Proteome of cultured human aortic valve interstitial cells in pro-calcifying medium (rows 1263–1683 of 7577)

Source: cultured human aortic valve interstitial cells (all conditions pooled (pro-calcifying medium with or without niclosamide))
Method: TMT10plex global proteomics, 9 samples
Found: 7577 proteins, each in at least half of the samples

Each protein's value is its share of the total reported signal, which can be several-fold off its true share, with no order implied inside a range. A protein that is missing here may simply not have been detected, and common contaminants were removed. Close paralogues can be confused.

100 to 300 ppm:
ABCB7 – Iron-sulfur clusters transporter ABCB7, mitochondrial
ABCF1 – ATP-binding cassette sub-family F member 1
ABCF2 – ATP-binding cassette sub-family F member 2
ABHD10 – Palmitoyl-protein thioesterase ABHD10, mitochondrial
ABHD12 – Lysophosphatidylserine lipase ABHD12
ACADS – Short-chain specific acyl-CoA dehydrogenase, mitochondrial
ACE – Angiotensin-converting enzyme
ACSF3 – Malonate--CoA ligase ACSF3, mitochondrial
AGRN – Agrin
AK1 – Adenylate kinase isoenzyme 1
AMPD2 – AMP deaminase 2
ANO6 – Anoctamin-6
ANP32B – Acidic leucine-rich nuclear phosphoprotein 32 family member B
ANTXR1 – Anthrax toxin receptor 1
AP1G1 – AP-1 complex subunit gamma-1
ARHGAP18 – Rho GTPase-activating protein 18
ARHGEF17 – Rho guanine nucleotide exchange factor 17
ARMC10 – Armadillo repeat-containing protein 10
ARMC9 – LisH domain-containing protein ARMC9
ARMCX3 – Armadillo repeat-containing X-linked protein 3
ARPC1A – Actin-related protein 2/3 complex subunit 1A
ARPC5 – Actin-related protein 2/3 complex subunit 5
ASCC3 – Activating signal cointegrator 1 complex subunit 3
ATP11C – Phospholipid-transporting ATPase IG
ATP5MG – ATP synthase F(0) complex subunit g, mitochondrial
ATP6AP1 – V-type proton ATPase subunit S1
ATP6V1G1 – V-type proton ATPase subunit G 1
BAG3 – BAG family molecular chaperone regulator 3
BAZ1B – Tyrosine-protein kinase BAZ1B
BCAT2 – Branched-chain-amino-acid aminotransferase, mitochondrial
BLVRB – Flavin reductase (NADPH)
BRIX1 – Ribosome biogenesis protein BRX1 homolog
BSG – Basigin
CAPRIN1 – Caprin-1
CCDC124 – Coiled-coil domain-containing protein 124
CCDC90B – Coiled-coil domain-containing protein 90B, mitochondrial
CD276 – CD276 antigen
CGNL1 – Cingulin-like protein 1
CHMP3 – Charged multivesicular body protein 3
CISD1 – CDGSH iron-sulfur domain-containing protein 1
CLCC1 – Chloride channel CLIC-like protein 1
CLCN7 – H(+)/Cl(-) exchange transporter 7
CLINT1 – Clathrin interactor 1
CLIP2 – CAP-Gly domain-containing linker protein 2
CLPB – Mitochondrial disaggregase
CLPX – ATP-dependent clpX-like chaperone, mitochondrial
COPS2 – COP9 signalosome complex subunit 2
COTL1 – Coactosin-like protein
COX7A2L – Cytochrome c oxidase subunit 7A2-like, mitochondrial
CPD – Carboxypeptidase D
CRIM1 – Cysteine-rich motor neuron 1 protein
CRIP2 – Cysteine-rich protein 2
CRYAB – Alpha-crystallin B chain
CSNK1A1 – Casein kinase I isoform alpha
CSRP2 – Cysteine and glycine-rich protein 2
CTSA – Lysosomal protective protein
CTSL – Procathepsin L
CYFIP1 – Cytoplasmic FMR1-interacting protein 1
CYP51A1 – Lanosterol 14-alpha demethylase
DARS2 – Aspartate--tRNA ligase, mitochondrial
DCXR – L-xylulose reductase
DDAH1 – N(G),N(G)-dimethylarginine dimethylaminohydrolase 1
DGLUCY – D-glutamate cyclase, mitochondrial
DNAJA2 – DnaJ homolog subfamily A member 2
DNAJB1 – DnaJ homolog subfamily B member 1
DNAJC1 – DnaJ homolog subfamily C member 1
DNAJC11 – DnaJ homolog subfamily C member 11
DNM1L – Dynamin-1-like protein
DOCK5 – Dedicator of cytokinesis protein 5
DOCK7 – Dedicator of cytokinesis protein 7
DTYMK – Thymidylate kinase
EBNA1BP2 – Probable rRNA-processing protein EBP2
ECI1 – Enoyl-CoA delta isomerase 1, mitochondrial
EDF1 – Endothelial differentiation-related factor 1
EFEMP1 – EGF-containing fibulin-like extracellular matrix protein 1
EGFR – Epidermal growth factor receptor
EHHADH – Peroxisomal bifunctional enzyme
EIF1AX/EIF1AY – Eukaryotic translation initiation factor 1A, X-chromosomal
EIF3I – Eukaryotic translation initiation factor 3 subunit I
EML4 – Echinoderm microtubule-associated protein-like 4
ENDOD1 – Endonuclease domain-containing 1 protein
EPHA2 – Ephrin type-A receptor 2
ESD – S-formylglutathione hydrolase
FAM114A1 – Protein NOXP20
FAS – Tumor necrosis factor receptor superfamily member 6
FNDC3B – Fibronectin type III domain-containing protein 3B
FST – Follistatin
FUS – RNA-binding protein FUS
FXR1 – RNA-binding protein FXR1
GBP1 – Guanylate-binding protein 1
GCC2 – GRIP and coiled-coil domain-containing protein 2
GGT5 – Glutathione hydrolase 5 proenzyme
GIGYF2 – GRB10-interacting GYF protein 2
GMPR2 – GMP reductase 2
GNA11 – Guanine nucleotide-binding protein subunit alpha-11
GNA13 – Guanine nucleotide-binding protein subunit alpha-13
GNB1 – Guanine nucleotide-binding protein G(I)/G(S)/G(T) subunit beta-1
GNG12 – Guanine nucleotide-binding protein G(I)/G(S)/G(O) subunit gamma-12
GSR – Glutathione reductase, mitochondrial
HACD3 – Very-long-chain (3R)-3-hydroxyacyl-CoA dehydratase 3
HARS1 – Histidine--tRNA ligase, cytoplasmic
HCFC1 – Host cell factor 1
HNRNPAB – Heterogeneous nuclear ribonucleoprotein A/B
HNRNPF – Heterogeneous nuclear ribonucleoprotein F
HNRNPH1 – Heterogeneous nuclear ribonucleoprotein H
HRAS – GTPase HRas
HTATIP2 – Protein HTATIP2
IDUA – Alpha-L-iduronidase
IK – Protein Red
ITM2B – Integral membrane protein 2B
ITPR2 – Inositol 1,4,5-trisphosphate-gated calcium channel ITPR2
KDSR – 3-ketodihydrosphingosine reductase
KIF13B – Kinesin-like protein KIF13B
LGALS3BP – Galectin-3-binding protein
LIMS1 – LIM and senescent cell antigen-like-containing domain protein 1
LPCAT1 – Lysophosphatidylcholine acyltransferase 1
LTBP2 – Latent-transforming growth factor beta-binding protein 2
LUC7L2 – Putative RNA-binding protein Luc7-like 2
MACROH2A2 – Core histone macro-H2A.2
MAGOHB – Protein mago nashi homolog 2
MAGT1 – Dolichyl-diphosphooligosaccharide--protein glycosyltransferase subunit MAGT1
MAP1LC3B/MAP1LC3B2 – Microtubule-associated protein 1 light chain 3 beta
MAP1S – Microtubule-associated protein 1S
MARCKS – Myristoylated alanine-rich C-kinase substrate
MAT2A – S-adenosylmethionine synthase isoform type-2
MCU – Calcium uniporter protein, mitochondrial
MECP2 – Methyl-CpG-binding protein 2
MECR – Enoyl-[acyl-carrier-protein] reductase, mitochondrial
MGARP – Protein MGARP
MIF – Macrophage migration inhibitory factor
MPC2 – Mitochondrial pyruvate carrier 2
MRPL3 – Large ribosomal subunit protein uL3m
MRPL39 – Large ribosomal subunit protein mL39
MRPL47 – Large ribosomal subunit protein uL29m
MRPS22 – Small ribosomal subunit protein mS22
MRPS25 – Small ribosomal subunit protein mS25
MRPS34 – Small ribosomal subunit protein mS34
MRPS5 – Small ribosomal subunit protein uS5m
MT-CO2 – Cytochrome c oxidase subunit 2
MTCH1 – Mitochondrial carrier homolog 1
MXRA7 – Matrix-remodeling-associated protein 7
MYLK – Myosin light chain kinase, smooth muscle
MYO9B – Unconventional myosin-IXb
NAGK – N-acetyl-D-glucosamine kinase
NDUFA12 – NADH dehydrogenase [ubiquinone] 1 alpha subcomplex subunit 12
NDUFA2 – NADH dehydrogenase [ubiquinone] 1 alpha subcomplex subunit 2
NDUFA7 – NADH dehydrogenase [ubiquinone] 1 alpha subcomplex subunit 7
NDUFB6 – NADH dehydrogenase [ubiquinone] 1 beta subcomplex subunit 6
NDUFS5 – NADH dehydrogenase [ubiquinone] iron-sulfur protein 5
NDUFS6 – NADH dehydrogenase [ubiquinone] iron-sulfur protein 6, mitochondrial
NDUFV2 – NADH dehydrogenase [ubiquinone] flavoprotein 2, mitochondrial
NIPSNAP2 – Protein NipSnap homolog 2
NIPSNAP3A – Protein NipSnap homolog 3A
NLN – Neurolysin, mitochondrial
NOC3L – Nucleolar complex protein 3 homolog
NOLC1 – Nucleolar and coiled-body phosphoprotein 1
NOTCH2 – Neurogenic locus notch homolog protein 2
NPTN – Neuroplastin
NUP107 – Nuclear pore complex protein Nup107
NUP155 – Nuclear pore complex protein Nup155
NUP214 – Nuclear pore complex protein Nup214
OAS2 – 2'-5'-oligoadenylate synthase 2
OS9 – Protein OS-9
PACSIN2 – Protein kinase C and casein kinase substrate in neurons protein 2
PAK2 – Serine/threonine-protein kinase PAK 2
PBXIP1 – Pre-B-cell leukemia transcription factor-interacting protein 1
PCCB – Propionyl-CoA carboxylase beta chain, mitochondrial
PDCD6 – Programmed cell death protein 6
PDP1 – [Pyruvate dehydrogenase [acetyl-transferring]]-phosphatase 1, mitochondrial
PDS5A – Sister chromatid cohesion protein PDS5 homolog A
PES1 – Pescadillo homolog
PFKL – ATP-dependent 6-phosphofructokinase, liver type
PIEZO1 – Piezo-type mechanosensitive ion channel component 1
PIGT – GPI-anchor transamidase component PIGT
PMPCB – Mitochondrial-processing peptidase subunit beta
POFUT1 – GDP-fucose protein O-fucosyltransferase 1
POLRMT – DNA-directed RNA polymerase, mitochondrial
PPP1R18 – Phostensin
PPP1R7 – Protein phosphatase 1 regulatory subunit 7
PPP5C – Serine/threonine-protein phosphatase 5
PRKAA1 – 5'-AMP-activated protein kinase catalytic subunit alpha-1
PRRC1 – Protein PRRC1
PSMB1 – Proteasome subunit beta type-1
PSMB3 – Proteasome subunit beta type-3
PSMB5 – Proteasome subunit beta type-5
PTPN11 – Tyrosine-protein phosphatase non-receptor type 11
PURB – Transcriptional regulator protein Pur-beta
RAB11FIP5 – Rab11 family-interacting protein 5
RAB31 – Ras-related protein Rab-31
RAB34 – Ras-related protein Rab-34
RAPH1 – Ras-associated and pleckstrin homology domains-containing protein 1
RBBP7 – Histone-binding protein RBBP7
RBM10 – RNA-binding protein 10
RBM25 – RNA-binding protein 25
RCC1 – Regulator of chromosome condensation
RECQL – ATP-dependent DNA helicase Q1
RETREG3 – Reticulophagy regulator 3
RHEB – GTP-binding protein Rheb
ROCK1 – Rho-associated protein kinase 1
RPS28 – Small ribosomal subunit protein eS28
RPS5 – Small ribosomal subunit protein uS7
RRAGC/RRAGD – Ras-related GTP-binding protein C
RRAS2 – Ras-related protein R-Ras2
RTN1 – Reticulon-1
RUFY1 – RUN and FYVE domain-containing protein 1
SAP18 – Histone deacetylase complex subunit SAP18
SARNP – SAP domain-containing ribonucleoprotein
SEL1L – Protein sel-1 homolog 1
SGPL1 – Sphingosine-1-phosphate lyase 1
SGSH – N-sulphoglucosamine sulphohydrolase
SIDT2 – SID1 transmembrane family member 2
SIL1 – Nucleotide exchange factor SIL1
SKIC3 – Superkiller complex protein 3
SLC25A22 – Mitochondrial glutamate carrier 1
SLC44A2 – Choline transporter-like protein 2
SLIRP – SRA stem-loop-interacting RNA-binding protein, mitochondrial
SLK – STE20-like serine/threonine-protein kinase
SMARCA1 – SWI/SNF-related matrix-associated actin-dependent regulator of chromatin subfamily A member 1
SNRPA1 – U2 small nuclear ribonucleoprotein A'
SORBS2 – Sorbin and SH3 domain-containing protein 2
SPAG9 – C-Jun-amino-terminal kinase-interacting protein 4
SPARC – SPARC
SPART – Spartin
SPATS2L – SPATS2-like protein
SRSF7 – Serine/arginine-rich splicing factor 7
STAT3 – Signal transducer and activator of transcription 3
SUGT1 – Protein SGT1 homolog
SYNE3 – Nesprin-3
SYNPO – Synaptopodin
THSD4 – Thrombospondin type-1 domain-containing protein 4
TIMM50 – Mitochondrial import inner membrane translocase subunit TIM50
TM9SF4 – Transmembrane 9 superfamily member 4
TOMM20 – Mitochondrial import receptor subunit TOM20 homolog
TOMM40 – Mitochondrial import receptor subunit TOM40 homolog
TPP1 – Tripeptidyl-peptidase 1
TRMT10C – tRNA methyltransferase 10 homolog C
TSFM – Elongation factor Ts, mitochondrial
TTYH3 – Protein tweety homolog 3
UBA6 – Ubiquitin-like modifier-activating enzyme 6
UBE2I – SUMO-conjugating enzyme UBC9
UBTF – Nucleolar transcription factor 1
USP5 – Ubiquitin carboxyl-terminal hydrolase 5
VBP1 – Prefoldin subunit 3
VPS29 – Vacuolar protein sorting-associated protein 29
VPS4A – Vacuolar protein sorting-associated protein 4A
VTA1 – Vacuolar protein sorting-associated protein VTA1 homolog
VTI1B – Vesicle transport through interaction with t-SNAREs homolog 1B
WASHC4 – WASH complex subunit 4
XPNPEP1 – Xaa-Pro aminopeptidase 1
YME1L1 – ATP-dependent zinc metalloprotease YME1L1
YWHAG – 14-3-3 protein gamma
ZC3H15 – Zinc finger CCCH domain-containing protein 15
ZC3HAV1 – Zinc finger CCCH-type antiviral protein 1
ZFR – Zinc finger RNA-binding protein
ZNF638 – Zinc finger protein 638

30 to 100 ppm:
ABCA8 – ABC-type organic anion transporter ABCA8
ACAD11 – Acyl-CoA dehydrogenase family member 11
ACBD3 – Golgi resident protein GCP60
ACOT7 – Cytosolic acyl coenzyme A thioester hydrolase
AGA – N(4)-(beta-N-acetylglucosaminyl)-L-asparaginase
AGL – Glycogen debranching enzyme
AKAP9 – A-kinase anchor protein 9
ANTXR2 – Anthrax toxin receptor 2
ANXA3 – Annexin A3
AP2S1 – AP-2 complex subunit sigma
AP3M1 – AP-3 complex subunit mu-1
ATP5ME – ATP synthase F(0) complex subunit e, mitochondrial
ATP5MK – ATP synthase F(0) complex subunit k, mitochondrial
ATRX – Transcriptional regulator ATRX
ATXN2L – Ataxin-2-like protein
BPNT2 – Golgi-resident adenosine 3',5'-bisphosphate 3'-phosphatase
CCDC22 – Coiled-coil domain-containing protein 22
CCDC93 – Coiled-coil domain-containing protein 93
CDAN1 – Codanin-1
CDH2 – Cadherin-2
CDIPT – CDP-diacylglycerol--inositol 3-phosphatidyltransferase
CDK5RAP3 – CDK5 regulatory subunit-associated protein 3
CDV3 – Protein CDV3 homolog
CHMP2A – Charged multivesicular body protein 2a
CNOT1 – CCR4-NOT transcription complex subunit 1
COL5A2 – Collagen alpha-2(V) chain
COL8A1 – Collagen alpha-1(VIII) chain
COPS4 – COP9 signalosome complex subunit 4
CPOX – Oxygen-dependent coproporphyrinogen-III oxidase, mitochondrial
CPS1 – Carbamoyl-phosphate synthase [ammonia], mitochondrial
CSNK2A1/CSNK2A3 – Casein kinase II subunit alpha
CTNNBL1 – Beta-catenin-like protein 1
CUL2 – Cullin-2
CUX1 – Homeobox protein cut-like 1
DAP3 – Small ribosomal subunit protein mS29
DBNL – Drebrin-like protein
DDT/DDTL – D-dopachrome decarboxylase
DDX18 – ATP-dependent RNA helicase DDX18
DDX19A – ATP-dependent RNA helicase DDX19A
DDX27 – Probable ATP-dependent RNA helicase DDX27
DHCR24 – Delta(24)-sterol reductase
DIABLO – Diablo IAP-binding mitochondrial protein
DNAJB4 – DnaJ homolog subfamily B member 4
DNAJC19 – Mitochondrial import inner membrane translocase subunit TIM14
ECPAS – Proteasome adapter and scaffold protein ECM29
EIF2AK2 – Interferon-induced, double-stranded RNA-activated protein kinase
EIF3J – Eukaryotic translation initiation factor 3 subunit J
EIF5 – Eukaryotic translation initiation factor 5
ELMO2 – Engulfment and cell motility protein 2
EMILIN2 – EMILIN-2
EPS15 – Epidermal growth factor receptor substrate 15
EWSR1 – RNA-binding protein EWS
EXOC1 – Exocyst complex component 1
EXOC6B – Exocyst complex component 6B
FAHD2A/FAHD2B – Oxaloacetate tautomerase FAHD2A, mitochondrial
FAM98A – Protein FAM98A
FAT1 – Protocadherin Fat 1
GAS6 – Growth arrest-specific protein 6
H2AZ2/H2AZ1 – Histone H2A.V
HEBP1 – Heme-binding protein 1
HMGB1/HMGB1P1 – High mobility group protein B1
HMOX1 – Heme oxygenase 1
IFIT3 – Interferon-induced protein with tetratricopeptide repeats 3
ISCU – Iron-sulfur cluster assembly enzyme ISCU
JAK1 – Tyrosine-protein kinase JAK1
KATNB1 – Katanin p80 WD40 repeat-containing subunit B1
KPNA4 – Importin subunit alpha-3
KPNA6 – Importin subunit alpha-7
LAMTOR4 – Ragulator complex protein LAMTOR4
LIN7C – Protein lin-7 homolog C
MAP2K2 – Dual specificity mitogen-activated protein kinase kinase 2
MAP7D1 – MAP7 domain-containing protein 1
MAVS – Mitochondrial antiviral-signaling protein
MCCC1 – Methylcrotonoyl-CoA carboxylase subunit alpha, mitochondrial
MELTF – Melanotransferrin
MROH1 – Maestro heat-like repeat-containing protein family member 1
MRPL27 – Large ribosomal subunit protein bL27m
MRPL37 – Large ribosomal subunit protein mL37
MRPL38 – Large ribosomal subunit protein mL38
MRPL58 – Large ribosomal subunit protein mL62
MRPS18A – Large ribosomal subunit protein mL66
MRPS26 – Small ribosomal subunit protein mS26
MRPS31 – Small ribosomal subunit protein mS31
MRPS9 – Small ribosomal subunit protein uS9m
MTREX – Exosome RNA helicase MTR4
MYO1E – Unconventional myosin-Ie
NADK2 – NAD kinase 2, mitochondrial
NANS – N-acetylneuraminate-9-phosphate synthase
NAPG – Gamma-soluble NSF attachment protein
NAT10 – RNA cytidine acetyltransferase
NDUFB10 – NADH dehydrogenase [ubiquinone] 1 beta subcomplex subunit 10
NDUFB9 – NADH dehydrogenase [ubiquinone] 1 beta subcomplex subunit 9
NEMF – Ribosome quality control complex subunit NEMF
NHERF1 – Na(+)/H(+) exchange regulatory cofactor NHE-RF1
NMT1 – Glycylpeptide N-tetradecanoyltransferase 1
NT5C2 – Cytosolic purine 5'-nucleotidase
NT5DC2 – 5'-nucleotidase domain-containing protein 2
NUP133 – Nuclear pore complex protein Nup133
NUTF2 – Nuclear transport factor 2
OLA1 – Obg-like ATPase 1
OXA1L – Mitochondrial inner membrane protein OXA1L
OXSR1 – Serine/threonine-protein kinase OSR1
P4HA2 – Prolyl 4-hydroxylase subunit alpha-2
PABPN1 – Polyadenylate-binding protein 2
PAICS – Bifunctional phosphoribosylaminoimidazole carboxylase/phosphoribosylaminoimidazole succinocarboxamide synthetase
PCCA – Propionyl-CoA carboxylase alpha chain, mitochondrial
PCYOX1L – Prenylcysteine oxidase 1-like
PDAP1 – 28 kDa heat- and acid-stable phosphoprotein
PEAK1 – Inactive tyrosine-protein kinase PEAK1
PFDN2 – Prefoldin subunit 2
PHF5A – PHD finger-like domain-containing protein 5A
PICALM – Phosphatidylinositol-binding clathrin assembly protein
PIP4K2C – Phosphatidylinositol 5-phosphate 4-kinase type-2 gamma
PLA2G15 – Lysosomal phospholipase A and acyltransferase
PLD3 – 5'-3' exonuclease PLD3
PLGRKT – Plasminogen receptor (KT)
PLXNA1 – Plexin-A1
POGLUT3 – Protein O-glucosyltransferase 3
PPFIA1 – Liprin-alpha-1
PPT1 – Palmitoyl-protein thioesterase 1
PRKG1 – cGMP-dependent protein kinase 1
PRPF3 – U4/U6 small nuclear ribonucleoprotein Prp3
PSMB6 – Proteasome subunit beta type-6
PSPC1 – Paraspeckle component 1
PTGR1 – Prostaglandin reductase 1
PTPN23 – Tyrosine-protein phosphatase non-receptor type 23
RCN2 – Reticulocalbin-2
RER1 – Protein RER1
RFTN1 – Raftlin
RNF40 – E3 ubiquitin-protein ligase BRE1B
RPS29 – Small ribosomal subunit protein uS14
RRP12 – RRP12-like protein
SBDS – Ribosome maturation protein SBDS
SCCPDH – Saccharopine dehydrogenase-like oxidoreductase
SEC13 – Protein SEC13 homolog
SEC24D – Protein transport protein Sec24D
SLC30A9 – Proton-coupled zinc antiporter SLC30A9, mitochondrial
SNAP23 – Synaptosomal-associated protein 23
SPTBN4 – Spectrin beta chain, non-erythrocytic 4
SRC – Proto-oncogene tyrosine-protein kinase Src
SRI – Sorcin
SRSF6 – Serine/arginine-rich splicing factor 6
STX12 – Syntaxin-12
SYNM – Synemin
TACC1 – Transforming acidic coiled-coil-containing protein 1
TANC1 – Protein TANC1
TAPBP – Tapasin
TFAM – Transcription factor A, mitochondrial
TGOLN2 – Trans-Golgi network integral membrane protein 2
THY1 – Thy-1 membrane glycoprotein
TRA2B – Transformer-2 protein homolog beta
TRIOBP – TRIO and F-actin-binding protein
TRIP11 – Thyroid receptor-interacting protein 11
TRNT1 – CCA tRNA nucleotidyltransferase 1, mitochondrial
TSN – Translin
TUBB2A/TUBB2B – Tubulin beta-2A chain
TWF1 – Twinfilin-1
TXLNA – Alpha-taxilin
U2AF2 – Splicing factor U2AF 65 kDa subunit
U2SURP – U2 snRNP-associated SURP motif-containing protein
UTP14A – U3 small nucleolar RNA-associated protein 14 homolog A
VPS11 – Vacuolar protein sorting-associated protein 11 homolog
VPS45 – Vacuolar protein sorting-associated protein 45
VTI1A – Vesicle transport through interaction with t-SNAREs homolog 1A
WASHC2C – WASH complex subunit 2C
ZW10 – Centromere/kinetochore protein zw10 homolog